RAB7A, Ras-related protein Rab-7a, Equus caballus

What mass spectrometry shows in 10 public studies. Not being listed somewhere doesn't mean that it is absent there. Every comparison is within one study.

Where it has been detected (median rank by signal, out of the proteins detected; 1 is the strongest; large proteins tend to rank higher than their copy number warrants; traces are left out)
superficial digital flexor tendon — no. 160 of 4600 (1 study)
common digital extensor tendon — no. 160 of 3800 (1 study)
deep digital flexor tendon — no. 190 of 3900 (1 study)
myofibroblasts — no. 390 of 3200 (1 study)
articular cartilage — no. 410 of 3000 (1 study)
endometrium — no. 450 of 2000 (1 study)
yolk sac fluid — no. 260 of 660 (1 study)
dental pulp — no. 320 of 880 (1 study)
right ventricle — no. 970 of 4600 (1 study)
synovial fluid — no. 440 of 670 (1 study)
right atrium — no. 1200 of 3900 (2 studies, 940 to 1400)
left ventricle — no. 1400 of 3600 (2 studies, 1100 to 1600)
left atrium — no. 1400 of 3100 (3 studies, 960 to 1500)